TG 64:15

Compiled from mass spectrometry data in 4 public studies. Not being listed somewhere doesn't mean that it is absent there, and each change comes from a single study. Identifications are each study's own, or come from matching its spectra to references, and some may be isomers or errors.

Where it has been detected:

- BT-549 cells (Homo sapiens); 1 study
- dorsal root ganglion (Mus musculus); 1 study
- sciatic nerve (Mus musculus); 1 study
- blood plasma (Mus musculus); 1 study
- retina (Mus musculus); 1 study
- blood serum (Mus musculus); 1 study

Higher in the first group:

- blood plasma of male C57BL/6 mice; high-fat diet vs control diet, at 16 weeks: 3.5-fold (n=10)
- blood plasma of male C57BL/6 mice; high-fat diet vs control diet, at 24 weeks: 4.1-fold (n=8)
- human BT-549 breast cancer cells; eleostearic acid (25 µM, 8 h) vs vehicle, both with non-targeting siRNA: 2.5-fold (n=3)
- human BT-549 breast cancer cells; eleostearic acid (25 µM, 8 h) vs vehicle, both with ACSL1 siRNA: 2.5-fold (n=3)